**Protein content of human MDA-MB-231 triple-negative breast cancer cells transfected with control siRNA (1 to 307 of 3076)**

MDA-MB-231 is a widely used triple-negative breast cancer cell line, lacking estrogen, progesterone and HER2 receptors, with a mesenchymal-like character and a relatively large population of cancer stem-like cells. These cells were grown in serum-containing medium and transfected with a non-targeting control siRNA, serving as the baseline for a NEDD4 knockdown experiment. Whole-cell lysates were digested and measured by isobaric-tag (TMT) mass spectrometry.

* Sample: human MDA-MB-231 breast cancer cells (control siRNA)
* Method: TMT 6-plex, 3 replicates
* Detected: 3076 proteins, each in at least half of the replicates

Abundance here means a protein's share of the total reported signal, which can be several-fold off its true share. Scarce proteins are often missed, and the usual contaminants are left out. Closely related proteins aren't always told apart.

AHNAK (Neuroblast differentiation-associated protein AHNAK): 1.6%; PLEC (Plectin): 1.3%; FLNA (Filamin-A): 1.1%; MYH9 (Myosin-9): 0.99%; HSP90AB1 (Heat shock protein HSP 90-beta): 0.79%; VIM (Vimentin): 0.76%; FLNB (Filamin-B): 0.72%; ENO1 (Alpha-enolase): 0.65%; PKM (Pyruvate kinase PKM): 0.6%; HSPA8 (Heat shock cognate 71 kDa protein): 0.56%; EEF2 (Elongation factor 2): 0.53%; EEF1A1P5/EEF1A1 (Putative elongation factor 1-alpha-like 3): 0.51%; ACTG1 (Actin, cytoplasmic 2): 0.5%; LMNA (Prelamin-A/C): 0.5%; ACTN4 (Alpha-actinin-4): 0.46%; PGK1 (Phosphoglycerate kinase 1): 0.43%; DYNC1H1 (Cytoplasmic dynein 1 heavy chain 1): 0.42%.
ANXA1 (Annexin A1): 0.4%; HSPA5 (Endoplasmic reticulum chaperone BiP): 0.4%; MSN (Moesin): 0.39%; NCL (Nucleolin): 0.39%; LDHA (L-lactate dehydrogenase A chain): 0.39%; YWHAE (14-3-3 protein epsilon): 0.38%; PRDX1 (Peroxiredoxin-1): 0.37%; CCT8 (T-complex protein 1 subunit theta): 0.36%; HSPA9 (Stress-70 protein, mitochondrial): 0.36%; KRT8 (Keratin, type II cytoskeletal 8): 0.36%; HSP90B1 (Endoplasmin): 0.35%; ANXA2/ANXA2P2 (Annexin A2): 0.34%; TUBB4B/TUBB4A (Tubulin beta-4B chain): 0.34%; P4HB (Protein disulfide-isomerase): 0.32%; HSPD1 (60 kDa heat shock protein, mitochondrial): 0.31%; CLTC (Clathrin heavy chain 1): 0.31%; NPM1 (Nucleophosmin): 0.31%.
LDHB (L-lactate dehydrogenase B chain): 0.3%; GAPDH (Glyceraldehyde-3-phosphate dehydrogenase): 0.3%; YWHAZ (14-3-3 protein zeta/delta): 0.3%; RPS3 (Small ribosomal subunit protein uS3): 0.29%; TUBA1C (Tubulin alpha-1C chain): 0.29%; KRT7 (Keratin, type II cytoskeletal 7): 0.29%; ALDOA (Fructose-bisphosphate aldolase A): 0.28%; CCT7 (T-complex protein 1 subunit eta): 0.27%; VCP (Transitional endoplasmic reticulum ATPase): 0.27%; HSPA4 (Heat shock 70 kDa protein 4): 0.27%; VCL (Vinculin): 0.27%; RPS27A/UBA52/UBB/… (Ubiquitin-ribosomal protein eS31 fusion protein): 0.26%; HNRNPM (Heterogeneous nuclear ribonucleoprotein M): 0.26%; EIF4A1 (Eukaryotic initiation factor 4A-I): 0.26%; RPS2 (Small ribosomal subunit protein uS5): 0.26%; TLN1 (Talin-1): 0.25%; SLC25A5 (ADP/ATP translocase 2): 0.25%.
ANXA5 (Annexin A5): 0.25%; CAP1 (Adenylyl cyclase-associated protein 1): 0.25%; STIP1 (Stress-induced-phosphoprotein 1): 0.24%; CANX (Calnexin): 0.24%; VDAC1 (Non-selective voltage-gated ion channel VDAC1): 0.24%; MYOF (Myoferlin): 0.24%; PPIA (Peptidyl-prolyl cis-trans isomerase A): 0.24%; CSE1L (Exportin-2): 0.24%; IQGAP1 (Ras GTPase-activating-like protein IQGAP1): 0.24%; PDIA3 (Protein disulfide-isomerase A3): 0.23%; H4C1 (Histone H4): 0.23%; ATP1A1 (Sodium/potassium-transporting ATPase subunit alpha-1): 0.23%; MTHFD1 (C-1-tetrahydrofolate synthase, cytoplasmic): 0.23%; NAMPT (Nicotinamide phosphoribosyltransferase): 0.23%; EEF1G (Elongation factor 1-gamma): 0.23%; PDIA4 (Protein disulfide-isomerase A4): 0.22%; SPTAN1 (Spectrin alpha chain, non-erythrocytic 1): 0.22%.
PRKDC (DNA-dependent protein kinase catalytic subunit): 0.22%; DDX21 (Nucleolar RNA helicase 2): 0.22%; CFL1 (Cofilin-1): 0.22%; RPL4 (Large ribosomal subunit protein uL4): 0.22%; RPS4X (Small ribosomal subunit protein eS4, X isoform): 0.22%; PFN1 (Profilin-1): 0.21%; HSP90AA1 (Heat shock protein HSP 90-alpha): 0.21%; HNRNPU (Heterogeneous nuclear ribonucleoprotein U): 0.21%; HNRNPA2B1 (Heterogeneous nuclear ribonucleoproteins A2/B1): 0.21%; CCT4 (T-complex protein 1 subunit delta): 0.21%; PSMD2 (26S proteasome non-ATPase regulatory subunit 2): 0.2%; DDX5 (Probable ATP-dependent RNA helicase DDX5): 0.19%; TALDO1 (Transaldolase): 0.19%; RPL3 (Large ribosomal subunit protein uL3): 0.19%; MAP4 (Microtubule-associated protein 4): 0.19%; EPRS1 (Bifunctional glutamate/proline--tRNA ligase): 0.19%; CCT3 (T-complex protein 1 subunit gamma): 0.19%.
TPM4 (Tropomyosin alpha-4 chain): 0.19%; ACTN1 (Alpha-actinin-1): 0.19%; CALR (Calreticulin): 0.19%; CORO1C (Coronin-1C): 0.19%; TPI1 (Triosephosphate isomerase): 0.18%; H1-4/H1-3 (Histone H1.4): 0.18%; SYNCRIP (Heterogeneous nuclear ribonucleoprotein Q): 0.18%; MDH2 (Malate dehydrogenase, mitochondrial): 0.18%; ATP5F1A (ATP synthase F(1) complex subunit alpha, mitochondrial): 0.18%; H2BC14/H2BC15/H2BC9/… (Histone H2B type 1-M): 0.18%; DHX9 (ATP-dependent RNA helicase A): 0.18%; EIF4G1 (Eukaryotic translation initiation factor 4 gamma 1): 0.18%; RRBP1 (Ribosome-binding protein 1): 0.18%; RPS3A (Small ribosomal subunit protein eS1): 0.18%; GDI2 (Rab GDP dissociation inhibitor beta): 0.18%; NUDC (Nuclear migration protein nudC): 0.18%; EIF3A (Eukaryotic translation initiation factor 3 subunit A): 0.17%.
RAN (GTP-binding nuclear protein Ran): 0.17%; RPLP0/RPLP0P6 (Large ribosomal subunit protein uL10): 0.17%; CCT6A (T-complex protein 1 subunit zeta): 0.17%; TGM2 (Protein-glutamine gamma-glutamyltransferase 2): 0.17%; HNRNPK (Heterogeneous nuclear ribonucleoprotein K): 0.17%; RPL7A (Large ribosomal subunit protein eL8): 0.17%; ACLY (ATP-citrate synthase): 0.17%; XRCC6 (X-ray repair cross-complementing protein 6): 0.17%; TARS1 (Threonine--tRNA ligase 1, cytoplasmic): 0.17%; LRPPRC (Leucine-rich PPR motif-containing protein, mitochondrial): 0.17%; TKT (Transketolase): 0.17%; CCT2 (T-complex protein 1 subunit beta): 0.17%; CALM3/CALM2/CALM1 (Calmodulin-3): 0.17%; ANXA6 (Annexin A6): 0.17%; PABPC1/PABPC3 (Polyadenylate-binding protein 1): 0.17%; RPL7 (Large ribosomal subunit protein uL30): 0.17%; PSMC2 (26S proteasome regulatory subunit 7): 0.16%.
PA2G4 (Proliferation-associated protein 2G4): 0.16%; PLS3 (Plastin-3): 0.16%; KHSRP (Far upstream element-binding protein 2): 0.16%; H3C15/H3C1/H3-4/… (Histone H3.2): 0.16%; ILF3 (Interleukin enhancer-binding factor 3): 0.16%; RNH1 (Ribonuclease inhibitor): 0.16%; PGAM1 (Phosphoglycerate mutase 1): 0.16%; RPL5 (Large ribosomal subunit protein uL18): 0.16%; XRCC5 (X-ray repair cross-complementing protein 5): 0.16%; VDAC2 (Non-selective voltage-gated ion channel VDAC2): 0.16%; RBMX (RNA-binding motif protein, X chromosome): 0.16%; YWHAB (14-3-3 protein beta/alpha): 0.15%; RPL35A (Large ribosomal subunit protein eL33): 0.15%; ITGB1 (Integrin beta-1): 0.15%; KPNB1 (Importin subunit beta-1): 0.15%; KRT18 (Keratin, type I cytoskeletal 18): 0.15%; RPS6 (Small ribosomal subunit protein eS6): 0.15%.
PFKP (ATP-dependent 6-phosphofructokinase, platelet type): 0.15%; SND1 (Staphylococcal nuclease domain-containing protein 1): 0.15%; EZR (Ezrin): 0.15%; HSPA1B/HSPA1A (Heat shock 70 kDa protein 1B): 0.15%; WDR1 (WD repeat-containing protein 1): 0.15%; HSPE1 (10 kDa heat shock protein, mitochondrial): 0.15%; RACK1 (Small ribosomal subunit protein RACK1): 0.15%; SFPQ (Splicing factor, proline- and glutamine-rich): 0.14%; AHCY (Adenosylhomocysteinase): 0.14%; KRT19 (Keratin, type I cytoskeletal 19): 0.14%; RPL6 (Large ribosomal subunit protein eL6): 0.14%; SLC25A3 (Solute carrier family 25 member 3): 0.14%; PPP2R1A (Serine/threonine-protein phosphatase 2A 65 kDa regulatory subunit A alpha isoform): 0.14%; ATP2A2 (Sarcoplasmic/endoplasmic reticulum calcium ATPase 2): 0.14%; IMPDH2 (Inosine-5'-monophosphate dehydrogenase 2): 0.14%; AP2B1 (AP-2 complex subunit beta): 0.14%; TXNDC5 (Thioredoxin domain-containing protein 5): 0.14%.
GPI (Glucose-6-phosphate isomerase): 0.14%; HNRNPA1/HNRNPA1L2 (Heterogeneous nuclear ribonucleoprotein A1): 0.14%; CACYBP (Calcyclin-binding protein): 0.14%; TCP1 (T-complex protein 1 subunit alpha): 0.13%; CDC42 (Cell division control protein 42 homolog): 0.13%; FUS (RNA-binding protein FUS): 0.13%; EEF1B2 (Elongation factor 1-beta): 0.13%; TOP1 (DNA topoisomerase 1): 0.13%; HK1 (Hexokinase-1): 0.13%; IPO5 (Importin-5): 0.13%; TAGLN2 (Transgelin-2): 0.13%; CLIC1 (Chloride intracellular channel protein 1): 0.13%; DARS1 (Aspartate--tRNA ligase, cytoplasmic): 0.13%; GANAB (Neutral alpha-glucosidase AB): 0.13%; SPTBN1 (Spectrin beta chain, non-erythrocytic 1): 0.13%; LMNB1 (Lamin-B1): 0.13%; RPS7 (Small ribosomal subunit protein eS7): 0.13%.
CDC37 (Hsp90 co-chaperone Cdc37): 0.12%; SERBP1 (SERPINE1 mRNA-binding protein 1): 0.12%; PTBP1 (Polypyrimidine tract-binding protein 1): 0.12%; LCP1 (Plastin-2): 0.12%; RAB7A (Ras-related protein Rab-7a): 0.12%; CKAP4 (Cytoskeleton-associated protein 4): 0.12%; SHMT2 (Serine hydroxymethyltransferase, mitochondrial): 0.12%; ANXA3 (Annexin A3): 0.12%; LARS1 (Leucine--tRNA ligase, cytoplasmic): 0.12%; ABCE1 (ATP-binding cassette sub-family E member 1): 0.12%; FH (Fumarate hydratase, mitochondrial): 0.12%; RPS8 (Small ribosomal subunit protein eS8): 0.12%; LGALS1 (Galectin-1): 0.12%; PRKCSH (Glucosidase 2 subunit beta): 0.12%; EIF5A/EIF5AL1 (Eukaryotic translation initiation factor 5A-1): 0.12%; LRRC59 (Leucine-rich repeat-containing protein 59): 0.12%; HUWE1 (E3 ubiquitin-protein ligase HUWE1): 0.12%.
TFRC (Transferrin receptor protein 1): 0.12%; ATP5F1B (ATP synthase F(1) complex subunit beta, mitochondrial): 0.12%; PRDX6 (Peroxiredoxin-6): 0.12%; KIF5B (Kinesin-1 heavy chain): 0.11%; RARS1 (Arginine--tRNA ligase, cytoplasmic): 0.11%; LASP1 (LIM and SH3 domain protein 1): 0.11%; GARS1 (Glycine--tRNA ligase): 0.11%; HNRNPL (Heterogeneous nuclear ribonucleoprotein L): 0.11%; COTL1 (Coactosin-like protein): 0.11%; HNRNPD (Heterogeneous nuclear ribonucleoprotein D0): 0.11%; EHD1 (EH domain-containing protein 1): 0.11%; HNRNPC (Heterogeneous nuclear ribonucleoproteins C1/C2): 0.11%; CNN2 (Calponin-2): 0.11%; PPIB (Peptidyl-prolyl cis-trans isomerase B): 0.11%; RANGAP1 (Ran GTPase-activating protein 1): 0.11%; MAP1B (Microtubule-associated protein 1B): 0.11%; RPL30 (Large ribosomal subunit protein eL30): 0.11%.
HMGB1/HMGB1P1 (High mobility group protein B1): 0.11%; SFN (14-3-3 protein sigma): 0.11%; CD44 (CD44 antigen): 0.11%; NME2/NME2P1 (Nucleoside diphosphate kinase B): 0.1%; STMN1 (Stathmin): 0.1%; PSMD1 (26S proteasome non-ATPase regulatory subunit 1): 0.1%; EEF1D (Elongation factor 1-delta): 0.1%; TUFM (Elongation factor Tu, mitochondrial): 0.1%; VARS1 (Valine--tRNA ligase): 0.1%; NPEPPS (Puromycin-sensitive aminopeptidase): 0.1%; FASN (Fatty acid synthase): 0.1%; RPL13 (Large ribosomal subunit protein eL13): 0.1%; EIF2S1 (Eukaryotic translation initiation factor 2 subunit 1): 0.1%; RPL13A (Large ribosomal subunit protein uL13): 0.1%; RPL17 (Large ribosomal subunit protein uL22): 0.1%; RPL23 (Large ribosomal subunit protein uL14): 0.1%; MATR3 (Matrin-3): 0.1%.
HSPH1 (Heat shock protein 105 kDa): 0.1%; LIMA1 (LIM domain and actin-binding protein 1): 0.1%; HARS1 (Histidine--tRNA ligase, cytoplasmic): 0.1%; RANBP1 (Ran-specific GTPase-activating protein): 0.1%; NT5E (5'-nucleotidase): 0.1%; PSMA7 (Proteasome subunit alpha type-7): 0.1%; PSMD13 (26S proteasome non-ATPase regulatory subunit 13): 0.099%; NONO (Non-POU domain-containing octamer-binding protein): 0.099%; CCT5 (T-complex protein 1 subunit epsilon): 0.099%; BCAP31 (B-cell receptor-associated protein 31): 0.099%; PSMC1 (26S proteasome regulatory subunit 4): 0.098%; RPS11 (Small ribosomal subunit protein uS17): 0.098%; RAB1A (Ras-related protein Rab-1A): 0.098%; DDX46 (Probable ATP-dependent RNA helicase DDX46): 0.098%; ARCN1 (Coatomer subunit delta): 0.098%; FKBP4 (Peptidyl-prolyl cis-trans isomerase FKBP4): 0.098%; SNRNP200 (U5 small nuclear ribonucleoprotein 200 kDa helicase): 0.098%.
GSTO1 (Glutathione S-transferase omega-1): 0.096%; TOP2A (DNA topoisomerase 2-alpha): 0.096%; YARS1 (Tyrosine--tRNA ligase, cytoplasmic): 0.096%; CTTN (Src substrate cortactin): 0.095%; CAPN2 (Calpain-2 catalytic subunit): 0.095%; RPS18 (Small ribosomal subunit protein uS13): 0.095%; HNRNPH1 (Heterogeneous nuclear ribonucleoprotein H): 0.095%; NAA15 (N-alpha-acetyltransferase 15, NatA auxiliary subunit): 0.095%; DHX15 (ATP-dependent RNA helicase DHX15): 0.093%; IARS1 (Isoleucine--tRNA ligase, cytoplasmic): 0.093%; PSMC5 (26S proteasome regulatory subunit 8): 0.093%; EIF4H (Eukaryotic translation initiation factor 4H): 0.093%; PAICS (Bifunctional phosphoribosylaminoimidazole carboxylase/phosphoribosylaminoimidazole succinocarboxamide synthetase): 0.092%; PSMD3 (26S proteasome non-ATPase regulatory subunit 3): 0.092%; TPR (Nucleoprotein TPR): 0.092%; PRDX2 (Peroxiredoxin-2): 0.092%; ETF1 (Eukaryotic peptide chain release factor subunit 1): 0.092%.
GOT2 (Aspartate aminotransferase, mitochondrial): 0.091%; GCN1 (Stalled ribosome sensor GCN1): 0.09%; PARP1 (Poly [ADP-ribose] polymerase 1): 0.09%; RPL12 (Large ribosomal subunit protein uL11): 0.089%; PARK7 (Parkinson disease protein 7): 0.089%; CDK1 (Cyclin-dependent kinase 1): 0.089%; MT1E (Metallothionein-1E): 0.088%; RAD23B (UV excision repair protein RAD23 homolog B): 0.087%; PGM1 (Phosphoglucomutase-1): 0.087%; RPN1 (Dolichyl-diphosphooligosaccharide--protein glycosyltransferase subunit 1): 0.087%; STRAP (Serine-threonine kinase receptor-associated protein): 0.087%; PSMA6 (Proteasome subunit alpha type-6): 0.087%; RPL34 (Large ribosomal subunit protein eL34): 0.087%; RAB11B/RAB11A (Ras-related protein Rab-11B): 0.086%; SSB (Lupus La protein): 0.086%; HYOU1 (Hypoxia up-regulated protein 1): 0.086%; PDIA6 (Protein disulfide-isomerase A6): 0.085%.
NOLC1 (Nucleolar and coiled-body phosphoprotein 1): 0.085%; MDH1 (Malate dehydrogenase, cytoplasmic): 0.084%; SNRNP70 (U1 small nuclear ribonucleoprotein 70 kDa): 0.084%; EIF3E (Eukaryotic translation initiation factor 3 subunit E): 0.084%; TXN (Thioredoxin): 0.083%; PRPF8 (Pre-mRNA-processing-splicing factor 8): 0.083%; HDGF (Hepatoma-derived growth factor): 0.083%; PLIN3 (Perilipin-3): 0.083%; MYL6 (Myosin light polypeptide 6): 0.083%; RHOA (Transforming protein RhoA): 0.083%; RPLP2 (Large ribosomal subunit protein P2): 0.082%; RPL24 (Large ribosomal subunit protein eL24): 0.081%; CSDE1 (Cold shock domain-containing protein E1): 0.081%; ZNF185 (Zinc finger protein 185): 0.081%; PHB2 (Prohibitin-2): 0.08%; DLST (Dihydrolipoyllysine-residue succinyltransferase component of 2-oxoglutarate dehydrogenase complex, mitochondrial): 0.08%; PDCD6IP (Programmed cell death 6-interacting protein): 0.08%.
RPL8 (Large ribosomal subunit protein uL2): 0.08%; TRIM28 (Transcription intermediary factor 1-beta): 0.08%; RUVBL2 (RuvB-like 2): 0.079%; AHSA1 (Activator of 90 kDa heat shock protein ATPase homolog 1): 0.079%; RPS9 (Small ribosomal subunit protein uS4): 0.079%; KPNA2 (Importin subunit alpha-1): 0.078%; TUBA4A (Tubulin alpha-4A chain): 0.078%; SRRT (Serrate RNA effector molecule homolog): 0.078%; SAFB (Scaffold attachment factor B1): 0.078%; PSMA3 (Proteasome subunit alpha type-3): 0.077%; EFHD2 (EF-hand domain-containing protein D2): 0.077%; RPS5 (Small ribosomal subunit protein uS7): 0.077%; RPS12 (Small ribosomal subunit protein eS12): 0.077%; COPB1 (Coatomer subunit beta): 0.076%; CTSD (Cathepsin D): 0.076%; PSMD11 (26S proteasome non-ATPase regulatory subunit 11): 0.076%; CAPRIN1 (Caprin-1): 0.076%.
ATP5PD (ATP synthase peripheral stalk subunit d, mitochondrial): 0.076%.

The most abundant proteins are large cytoskeletal scaffolds such as AHNAK, plectin, filamin-A and non-muscle myosin-9, alongside vimentin, glycolytic enzymes and chaperones, which fits a motile, mesenchymal-like carcinoma line. Keratins 8 and 7 are also detected, reflecting the epithelial origin of the line.